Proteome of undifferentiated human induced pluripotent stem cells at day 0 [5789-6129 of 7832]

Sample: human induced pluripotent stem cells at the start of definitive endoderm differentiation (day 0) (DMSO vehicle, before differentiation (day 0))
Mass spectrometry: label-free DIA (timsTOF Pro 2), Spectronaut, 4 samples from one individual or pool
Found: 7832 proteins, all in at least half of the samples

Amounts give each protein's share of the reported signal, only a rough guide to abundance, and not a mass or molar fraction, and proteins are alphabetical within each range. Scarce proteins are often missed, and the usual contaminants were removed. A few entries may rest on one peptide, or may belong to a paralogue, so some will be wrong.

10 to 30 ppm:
AASDH (Beta-alanine-activating enzyme) [Q4L235]; ACSF2 (Medium-chain acyl-CoA ligase ACSF2, mitochondrial) [Q96CM8]; ACSF3 (Malonate--CoA ligase ACSF3, mitochondrial) [Q4G176]; ACSL1 (Long-chain-fatty-acid--CoA ligase 1) [P33121]; ADA (Adenosine deaminase) [P00813]; AGAP1 (Arf-GAP with GTPase, ANK repeat and PH domain-containing protein 1) [Q9UPQ3]; AGPAT4 (1-acyl-sn-glycerol-3-phosphate acyltransferase delta) [Q9NRZ5]; AKT2 (RAC-beta serine/threonine-protein kinase) [P31751]; ALAS1 (5-aminolevulinate synthase, non-specific, mitochondrial) [P13196]; ALG13 (UDP-N-acetylglucosamine transferase subunit ALG13) [Q9NP73]; ANKRD50 (Ankyrin repeat domain-containing protein 50) [Q9ULJ7]; APOL2 (Apolipoprotein L2) [Q9BQE5]; APTX (Aprataxin) [Q7Z2E3]; ARAF (Serine/threonine-protein kinase A-Raf) [P10398]; ARFGEF2 (Brefeldin A-inhibited guanine nucleotide-exchange protein 2) [Q9Y6D5]; ARFGEF3 (Brefeldin A-inhibited guanine nucleotide-exchange protein 3) [Q5TH69]; ARHGEF18 (Rho guanine nucleotide exchange factor 18) [Q6ZSZ5]; ARHGEF5 (Rho guanine nucleotide exchange factor 5) [Q12774]; ARHGEF9 (Rho guanine nucleotide exchange factor 9) [O43307]; ARRB2 (Beta-arrestin-2) [P32121]; ATAD2 (ATPase family AAA domain-containing protein 2) [Q6PL18]; ATF1 (Cyclic AMP-dependent transcription factor ATF-1) [P18846]; ATG16L1 (Autophagy-related protein 16-1) [Q676U5]; ATPAF1 (ATP synthase mitochondrial F1 complex assembly factor 1) [Q5TC12]; BAD (Bcl2-associated agonist of cell death) [Q92934]; BCAS3 (BCAS3 microtubule associated cell migration factor) [Q9H6U6].
BCS1L (Mitochondrial chaperone BCS1) [Q9Y276]; BRCA1 (Breast cancer type 1 susceptibility protein) [P38398]; C2orf49 (Ashwin) [Q9BVC5]; C2orf76 (UPF0538 protein C2orf76) [Q3KRA6]; CADPS2 (Calcium-dependent secretion activator 2) [Q86UW7]; CAMK2G (Calcium/calmodulin-dependent protein kinase type II subunit gamma) [Q13555]; CASP8 (Caspase-8) [Q14790]; CC2D1B (Coiled-coil and C2 domain-containing protein 1B) [Q5T0F9]; CCDC12 (Coiled-coil domain-containing protein 12) [Q8WUD4]; CCDC77 (Coiled-coil domain-containing protein 77) [Q9BR77]; CD44 (CD44 antigen) [P16070]; CD59 (CD59 glycoprotein) [P13987]; CDC42BPG (Serine/threonine-protein kinase MRCK gamma) [Q6DT37]; CDCA2 (Cell division cycle-associated protein 2) [Q69YH5]; CDK7 (Cyclin-dependent kinase 7) [P50613]; CDS2 (Phosphatidate cytidylyltransferase 2) [O95674]; CENPB (Major centromere autoantigen B) [P07199]; CENPE (Centromere-associated protein E) [Q02224]; CENPO (Centromere protein O) [Q9BU64]; CHMP6 (Charged multivesicular body protein 6) [Q96FZ7]; CLCN3 (H(+)/Cl(-) exchange transporter 3) [P51790]; CLN8 (Protein CLN8) [Q9UBY8]; CMSS1 (Protein CMSS1) [Q9BQ75]; CNN1 (Calponin-1) [P51911]; CNTFR (Ciliary neurotrophic factor receptor subunit alpha) [P26992]; COMMD5 (COMM domain-containing protein 5) [Q9GZQ3].
COMMD7 (COMM domain-containing protein 7) [Q86VX2]; COMT (Catechol O-methyltransferase) [P21964]; CRTC3 (CREB-regulated transcription coactivator 3) [Q6UUV7]; CTTNBP2 (Cortactin-binding protein 2) [Q8WZ74]; CYB5R4 (Cytochrome b5 reductase 4) [Q7L1T6]; DAAM1 (Disheveled-associated activator of morphogenesis 1) [Q9Y4D1]; DAB1 (Disabled homolog 1) [O75553]; DAG1 (Dystroglycan 1) [Q14118]; DCAF1 (DDB1- and CUL4-associated factor 1) [Q9Y4B6]; DENND11 (DENN domain-containing protein 11) [A4D1U4]; DES (Desmin) [P17661]; DFFB (DNA fragmentation factor subunit beta) [O76075]; DIP2A (Disco-interacting protein 2 homolog A) [Q14689]; DNAJA2 (DnaJ homolog subfamily A member 2) [O60884]; DNAJB14 (DnaJ homolog subfamily B member 14) [Q8TBM8]; DNAJB8 (DnaJ homolog subfamily B member 8) [Q8NHS0]; DPH7 (Diphthine methyltransferase) [Q9BTV6]; DSTYK (Dual serine/threonine and tyrosine protein kinase) [Q6XUX3]; DYNC2H1 (Cytoplasmic dynein 2 heavy chain 1) [Q8NCM8]; DZIP3 (E3 ubiquitin-protein ligase DZIP3) [Q86Y13]; EDEM3 (ER degradation-enhancing alpha-mannosidase-like protein 3) [Q9BZQ6]; EGFL7 (Epidermal growth factor-like protein 7) [Q9UHF1]; EHBP1L1 (EH domain-binding protein 1-like protein 1) [Q8N3D4]; EMC8 (ER membrane protein complex subunit 8) [O43402]; EPS15 (Epidermal growth factor receptor substrate 15) [P42566]; ERCC4 (DNA repair endonuclease XPF) [Q92889].
ETNK1 (Ethanolamine kinase 1) [Q9HBU6]; EXT2 (Exostosin-2) [Q93063]; FAM114A2 (Protein FAM114A2) [Q9NRY5]; FAM171A2 (Protein FAM171A2) [A8MVW0]; FAM32A (Protein FAM32A) [Q9Y421]; FAM76B (Protein FAM76B) [Q5HYJ3]; FANCL (E3 ubiquitin-protein ligase FANCL) [Q9NW38]; FBXO21 (F-box only protein 21) [O94952]; FBXO28 (F-box only protein 28) [Q9NVF7]; FBXW11 (F-box/WD repeat-containing protein 11) [Q9UKB1]; FIGNL1 (Fidgetin-like protein 1) [Q6PIW4]; FKBPL (FK506-binding protein-like) [Q9UIM3]; FLYWCH2 (FLYWCH family member 2) [Q96CP2]; FRA10AC1 (Protein FRA10AC1) [Q70Z53]; FRYL (Protein furry homolog-like) [O94915]; GATC (Glutamyl-tRNA(Gln) amidotransferase subunit C, mitochondrial) [O43716]; GINS2 (DNA replication complex GINS protein PSF2) [Q9Y248]; GOLM2 (Protein GOLM2) [Q6P4E1]; GOLT1B (Vesicle transport protein GOT1B) [Q9Y3E0]; GORAB (RAB6-interacting golgin) [Q5T7V8]; GORASP1 (Golgi reassembly-stacking protein 1) [Q9BQQ3]; GPATCH1 (G patch domain-containing protein 1) [Q9BRR8]; GPRC5B (G-protein coupled receptor family C group 5 member B) [Q9NZH0]; GPRC5C (G-protein coupled receptor family C group 5 member C) [Q9NQ84]; GPS2 (G protein pathway suppressor 2) [Q13227]; GRB7 (Growth factor receptor-bound protein 7) [Q14451].
GRPEL2 (GrpE protein homolog 2, mitochondrial) [Q8TAA5]; GSTCD (Glutathione S-transferase C-terminal domain-containing protein) [Q8NEC7]; GTF2H1 (General transcription factor IIH subunit 1) [P32780]; GTF2IRD1 (General transcription factor II-I repeat domain-containing protein 1) [Q9UHL9]; GTSE1 (G2 and S phase-expressed protein 1) [Q9NYZ3]; H2BC20P/H2BC19P (Putative histone H2B type 2-C) [Q6DN03]; HDAC3 (Histone deacetylase 3) [O15379]; HERC4 (Probable E3 ubiquitin-protein ligase HERC4) [Q5GLZ8]; HPS3 (BLOC-2 complex member HPS3) [Q969F9]; HSPA12A (Heat shock 70 kDa protein 12A) [O43301]; HVCN1 (Voltage-gated hydrogen channel 1) [Q96D96]; ICE1 (Little elongation complex subunit 1) [Q9Y2F5]; IDO1 (Indoleamine 2,3-dioxygenase 1) [P14902]; IFT172 (Intraflagellar transport protein 172 homolog) [Q9UG01]; ILRUN (Protein ILRUN) [Q9H6K1]; INO80 (Chromatin-remodeling ATPase INO80) [Q9ULG1]; INPP5K (Inositol polyphosphate 5-phosphatase K) [Q9BT40]; INTS3 (Integrator complex subunit 3) [Q68E01]; INTS5 (Integrator complex subunit 5) [Q6P9B9]; IQSEC1 (IQ motif and SEC7 domain-containing protein 1) [Q6DN90]; ITFG1 (T-cell immunomodulatory protein) [Q8TB96]; ITGA1 (Integrin alpha-1) [P56199]; ITM2C (Integral membrane protein 2C) [Q9NQX7]; JADE2 (E3 ubiquitin-protein ligase Jade-2) [Q9NQC1]; JAK1 (Tyrosine-protein kinase JAK1) [P23458]; KANK1 (KN motif and ankyrin repeat domain-containing protein 1) [Q14678].
KANSL1 (KAT8 regulatory NSL complex subunit 1) [Q7Z3B3]; KDELR1 (ER lumen protein-retaining receptor 1) [P24390]; KIF16B (Kinesin-like protein KIF16B) [Q96L93]; KIF5A (Kinesin heavy chain isoform 5A) [Q12840]; KMT2C (Histone-lysine N-methyltransferase 2C) [Q8NEZ4]; LCMT2 (tRNA wybutosine-synthesizing protein 4) [O60294]; LENG1 (Leukocyte receptor cluster member 1) [Q96BZ8]; LIMS1 (LIM and senescent cell antigen-like-containing domain protein 1) [P48059]; LMF2 (Lipase maturation factor 2) [Q9BU23]; LRP4 (Low-density lipoprotein receptor-related protein 4) [O75096]; LRRC57 (Leucine-rich repeat-containing protein 57) [Q8N9N7]; LRRC8D (Volume-regulated anion channel subunit LRRC8D) [Q7L1W4]; MAP4K5 (Mitogen-activated protein kinase kinase kinase kinase 5) [Q9Y4K4]; MAP7D3 (MAP7 domain-containing protein 3) [Q8IWC1]; MAPK12 (Mitogen-activated protein kinase 12) [P53778]; MARCHF7 (E3 ubiquitin-protein ligase MARCHF7) [Q9H992]; MCC (Colorectal mutant cancer protein) [P23508]; MCRS1 (Microspherule protein 1) [Q96EZ8]; MECP2 (Methyl-CpG-binding protein 2) [P51608]; MECR (Enoyl-[acyl-carrier-protein] reductase, mitochondrial) [Q9BV79]; MED19 (Mediator of RNA polymerase II transcription subunit 19) [A0JLT2]; MED4 (Mediator of RNA polymerase II transcription subunit 4) [Q9NPJ6]; METAP1D (Methionine aminopeptidase 1D, mitochondrial) [Q6UB28]; METTL25 (Probable methyltransferase-like protein 25) [Q8N6Q8]; MFAP2 (Microfibrillar-associated protein 2) [P55001]; MKRN1 (E3 ubiquitin-protein ligase makorin-1) [Q9UHC7].
MMTAG2 (Multiple myeloma tumor-associated protein 2) [Q9BU76]; MOCS2 (Molybdopterin synthase catalytic subunit) [O96007]; MOSPD2 (Motile sperm domain-containing protein 2) [Q8NHP6]; MRFAP1 (MORF4 family-associated protein 1) [Q9Y605]; MRI1 (Methylthioribose-1-phosphate isomerase) [Q9BV20]; MRPS12 (Small ribosomal subunit protein uS12m) [O15235]; MRPS24 (Small ribosomal subunit protein uS3m) [Q96EL2]; MTHFR (Methylenetetrahydrofolate reductase (NADPH)) [P42898]; MTIF2 (Translation initiation factor IF-2, mitochondrial) [P46199]; MTPN (Myotrophin) [P58546]; MYADM (Myeloid-associated differentiation marker) [Q96S97]; NCAPH2 (Condensin-2 complex subunit H2) [Q6IBW4]; NDRG2 (Protein NDRG2) [Q9UN36]; NDRG4 (Protein NDRG4) [Q9ULP0]; NEXN (Nexilin) [Q0ZGT2]; NGFR (Tumor necrosis factor receptor superfamily member 16) [P08138]; NHSL1 (NHS-like protein 1) [Q5SYE7]; NOS1 (Nitric oxide synthase 1) [P29475]; NT5C3B (7-methylguanosine phosphate-specific 5'-nucleotidase) [Q969T7]; NUDT4B (Diphosphoinositol polyphosphate phosphohydrolase NUDT4B) [A0A024RBG1]; NXT1 (NTF2-related export protein 1) [Q9UKK6]; NXT2 (NTF2-related export protein 2) [Q9NPJ8]; OGFOD3 (2-oxoglutarate and iron-dependent oxygenase domain-containing protein 3) [Q6PK18]; ORMDL3 (ORM1-like protein 3) [Q8N138]; PAFAH2 (Platelet-activating factor acetylhydrolase 2, cytoplasmic) [Q99487]; PAN2 (PAN2-PAN3 deadenylation complex catalytic subunit PAN2) [Q504Q3].
PARS2 (Probable proline--tRNA ligase, mitochondrial) [Q7L3T8]; PARVB (Beta-parvin) [Q9HBI1]; PATL1 (Protein PAT1 homolog 1) [Q86TB9]; PCGF6 (Polycomb group RING finger protein 6) [Q9BYE7]; PDF (Peptide deformylase, mitochondrial) [Q9HBH1]; PDZD8 (PDZ domain-containing protein 8) [Q8NEN9]; PEAK1 (Inactive tyrosine-protein kinase PEAK1) [Q9H792]; PGGHG (Protein-glucosylgalactosylhydroxylysine glucosidase) [Q32M88]; PHF10 (PHD finger protein 10) [Q8WUB8]; PHF21A (PHD finger protein 21A) [Q96BD5]; PHLDA1 (Pleckstrin homology-like domain family A member 1) [Q8WV24]; PHYH (Phytanoyl-CoA dioxygenase, peroxisomal) [O14832]; PI4KA (Phosphatidylinositol 4-kinase alpha) [P42356]; PI4KB (Phosphatidylinositol 4-kinase beta) [Q9UBF8]; PIGO (GPI ethanolamine phosphate transferase 3, catalytic subunit) [Q8TEQ8]; PIK3C2B (Phosphatidylinositol 4-phosphate 3-kinase C2 domain-containing subunit beta) [O00750]; PIP5K1C (Phosphatidylinositol 4-phosphate 5-kinase type-1 gamma) [O60331]; PISD (Phosphatidylserine decarboxylase proenzyme, mitochondrial) [Q9UG56]; PKD2 (Polycystin-2) [Q13563]; PKHD1 (Fibrocystin) [P08F94]; PKNOX1 (Homeobox protein PKNOX1) [P55347]; PKP3 (Plakophilin-3) [Q9Y446]; PLCB4 (1-phosphatidylinositol 4,5-bisphosphate phosphodiesterase beta-4) [Q15147]; PLCG2 (1-phosphatidylinositol 4,5-bisphosphate phosphodiesterase gamma-2) [P16885]; PLEKHG4B (Pleckstrin homology domain-containing family G member 4B) [Q96PX9]; PLXDC2 (Plexin domain-containing protein 2) [Q6UX71].
PLXNA2 (Plexin-A2) [O75051]; PNISR (Arginine/serine-rich protein PNISR) [Q8TF01]; POC5 (Centrosomal protein POC5) [Q8NA72]; POGK (Pogo transposable element with KRAB domain) [Q9P215]; POMT1 (Protein O-mannosyl-transferase 1) [Q9Y6A1]; PPM1H (Protein phosphatase 1H) [Q9ULR3]; PPM1L (Protein phosphatase 1L) [Q5SGD2]; PPOX (Protoporphyrinogen oxidase) [P50336]; PREPL (Prolyl endopeptidase-like) [Q4J6C6]; PRR11 (Proline-rich protein 11) [Q96HE9]; PRXL2B (Prostamide/prostaglandin F synthase) [Q8TBF2]; PSMC3IP (Homologous-pairing protein 2 homolog) [Q9P2W1]; PTAR1 (Protein prenyltransferase alpha subunit repeat-containing protein 1) [Q7Z6K3]; PTK2B (Protein-tyrosine kinase 2-beta) [Q14289]; PTPRG (Receptor-type tyrosine-protein phosphatase gamma) [P23470]; PTPRU (Receptor-type tyrosine-protein phosphatase U) [Q92729]; PURA (Transcriptional activator protein Pur-alpha) [Q00577]; RAB20 (Ras-related protein Rab-20) [Q9NX57]; RAVER2 (Ribonucleoprotein PTB-binding 2) [Q9HCJ3]; RBBP9 (Serine hydrolase RBBP9) [O75884]; RBL1 (Retinoblastoma-like protein 1) [P28749]; RECQL4 (ATP-dependent DNA helicase Q4) [O94761]; RECQL5 (ATP-dependent DNA helicase Q5) [O94762]; RELA (Transcription factor p65) [Q04206]; REXO4 (RNA exonuclease 4) [Q9GZR2]; RFX1 (MHC class II regulatory factor RFX1) [P22670].
RMND5A (E3 ubiquitin-protein transferase RMND5A) [Q9H871]; RNF25 (E3 ubiquitin-protein ligase RNF25) [Q96BH1]; RNF34 (E3 ubiquitin-protein ligase RNF34) [Q969K3]; RPS6KA2 (Ribosomal protein S6 kinase alpha-2) [Q15349]; RRP8 (Ribosomal RNA-processing protein 8) [O43159]; RYR2 (Ryanodine receptor 2) [Q92736]; S100A10 (Protein S100-A10) [P60903]; SCAMP3 (Secretory carrier-associated membrane protein 3) [O14828]; SCO2 (Protein SCO2 homolog, mitochondrial) [O43819]; SEPTIN5 (Septin-5) [Q99719]; SETD7 (Histone-lysine N-methyltransferase SETD7) [Q8WTS6]; SGTB (Small glutamine-rich tetratricopeptide repeat-containing protein beta) [Q96EQ0]; SH2D5 (SH2 domain-containing protein 5) [Q6ZV89]; SIPA1L1 (Signal-induced proliferation-associated 1-like protein 1) [O43166]; SLC25A26 (Mitochondrial S-adenosylmethionine carrier protein) [Q70HW3]; SLC25A31 (ADP/ATP translocase 4) [Q9H0C2]; SLC33A1 (Acetyl-coenzyme A transporter 1) [O00400]; SLC35A4 (SLC35A4 upstream open reading frame protein) [L0R6Q1]; SLC39A7 (Zinc transporter SLC39A7) [Q92504]; SLC39A8 (Metal cation symporter ZIP8) [Q9C0K1]; SLC5A3 (Sodium/myo-inositol cotransporter) [P53794]; SLC6A6 (Sodium- and chloride-dependent taurine transporter) [P31641]; SLC7A2 (Cationic amino acid transporter 2) [P52569]; SLC7A6OS (Probable RNA polymerase II nuclear localization protein SLC7A6OS) [Q96CW6]; SMO (Protein smoothened) [Q99835]; SNX11 (Sorting nexin-11) [Q9Y5W9].
SORBS3 (Vinexin) [O60504]; SP9 (Transcription factor Sp9) [P0CG40]; SPATA33 (Spermatogenesis-associated protein 33) [Q96N06]; SPEN (Msx2-interacting protein) [Q96T58]; SPTBN2 (Spectrin beta chain, non-erythrocytic 2) [O15020]; STK10 (Serine/threonine-protein kinase 10) [O94804]; STX5 (Syntaxin-5) [Q13190]; SUOX (Sulfite oxidase, mitochondrial) [P51687]; SYT6 (Synaptotagmin-6) [Q5T7P8]; SZRD1 (SUZ RNA-binding domain-containing) [Q7Z422]; TAB2 (TGF-beta-activated kinase 1 and MAP3K7-binding protein 2) [Q9NYJ8]; TAF5 (Transcription initiation factor TFIID subunit 5) [Q15542]; TAMM41 (Phosphatidate cytidylyltransferase, mitochondrial) [Q96BW9]; TBC1D10B (TBC1 domain family member 10B) [Q4KMP7]; TBC1D22B (TBC1 domain family member 22B) [Q9NU19]; TBC1D23 (TBC1 domain family member 23) [Q9NUY8]; TBC1D31 (TBC1 domain family member 31) [Q96DN5]; TBC1D5 (TBC1 domain family member 5) [Q92609]; TBC1D7 (TBC1 domain family member 7) [Q9P0N9]; TBCEL (Tubulin-specific chaperone cofactor E-like protein) [Q5QJ74]; TBP (TATA-box-binding protein) [P20226]; TCEAL1 (Transcription elongation factor A protein-like 1) [Q15170]; TCF4 (Transcription factor 4) [P15884]; TCP11L1 (T-complex protein 11-like protein 1) [Q9NUJ3]; TDG (G/T mismatch-specific thymine DNA glycosylase) [Q13569]; TECPR2 (Tectonin beta-propeller repeat-containing protein 2) [O15040].
TEDC1 (Tubulin epsilon and delta complex protein 1) [Q86SX3]; TENM3 (Teneurin-3) [Q9P273]; TENT2 (Poly(A) RNA polymerase GLD2) [Q6PIY7]; TIMM17A (Mitochondrial import inner membrane translocase subunit Tim17-A) [Q99595]; TJP3 (Tight junction protein ZO-3) [O95049]; TMEM131 (Transmembrane protein 131) [Q92545]; TMEM209 (Transmembrane protein 209) [Q96SK2]; TMEM35A (Novel acetylcholine receptor chaperone) [Q53FP2]; TMEM50A (Transmembrane protein 50A) [O95807]; TMEM65 (Transmembrane protein 65) [Q6PI78]; TMEM97 (Sigma intracellular receptor 2) [Q5BJF2]; TMF1 (TATA element modulatory factor) [P82094]; TNFAIP8 (Tumor necrosis factor alpha-induced protein 8) [O95379]; TNFRSF8 (Tumor necrosis factor receptor superfamily member 8) [P28908]; TNRC6C (Trinucleotide repeat-containing gene 6C protein) [Q9HCJ0]; TNS3 (Tensin-3) [Q68CZ2]; TOP3B (DNA topoisomerase 3-beta-1) [O95985]; TOPBP1 (DNA topoisomerase 2-binding protein 1) [Q92547]; TRAF6 (TNF receptor-associated factor 6) [Q9Y4K3]; TRIM32 (E3 ubiquitin-protein ligase TRIM32) [Q13049]; TRNAU1AP (tRNA selenocysteine 1-associated protein 1) [Q9NX07]; TSC2 (Tuberin) [P49815]; TSC22D4 (TSC22 domain family protein 4) [Q9Y3Q8]; TSPYL1 (Testis-specific Y-encoded-like protein 1) [Q9H0U9]; TTC21B (Tetratricopeptide repeat protein 21B) [Q7Z4L5]; TTL (Tubulin--tyrosine ligase) [Q8NG68].
TWSG1 (Twisted gastrulation protein homolog 1) [Q9GZX9]; TYW1 (S-adenosyl-L-methionine-dependent tRNA 4-demethylwyosine synthase TYW1) [Q9NV66]; UBR1 (E3 ubiquitin-protein ligase UBR1) [Q8IWV7]; UGCG (Ceramide glucosyltransferase) [Q16739]; UPRT (Uracil phosphoribosyltransferase homolog) [Q96BW1]; USF1 (Upstream stimulatory factor 1) [P22415]; USP16 (Ubiquitin carboxyl-terminal hydrolase 16) [Q9Y5T5]; VPS28 (Vacuolar protein sorting-associated protein 28 homolog) [Q9UK41]; VTI1B (Vesicle transport through interaction with t-SNAREs homolog 1B) [Q9UEU0]; WARS2 (Tryptophan--tRNA ligase, mitochondrial) [Q9UGM6]; WDR35 (WD repeat-containing protein 35) [Q9P2L0]; WDR37 (WD repeat-containing protein 37) [Q9Y2I8]; WDR7 (WD repeat-containing protein 7) [Q9Y4E6]; WDR73 (Integrator complex assembly factor WDR73) [Q6P4I2]; WIPI1 (WD repeat domain phosphoinositide-interacting protein 1) [Q5MNZ9]; YRDC (Threonylcarbamoyl-AMP synthase) [Q86U90]; ZC3H8 (Zinc finger CCCH domain-containing protein 8) [Q8N5P1]; ZC3HAV1L (Zinc finger CCCH-type antiviral protein 1-like) [Q96H79]; ZER1 (Protein zer-1 homolog) [Q7Z7L7]; ZMIZ1 (Zinc finger MIZ domain-containing protein 1) [Q9ULJ6]; ZMYM1 (Zinc finger MYM-type protein 1) [Q5SVZ6]; ZNF106 (Zinc finger protein 106) [Q9H2Y7]; ZNF185 (Zinc finger protein 185) [O15231]; ZNF292 (Zinc finger protein 292) [O60281]; ZNF616 (Zinc finger protein 616) [Q08AN1]; ZNF629 (Zinc finger protein 629) [Q9UEG4].
ZNF724 (Zinc finger protein 724) [A8MTY0]; ZNF8 (Zinc finger protein 8) [P17098]; ZNF865 (Zinc finger protein 865) [P0CJ78].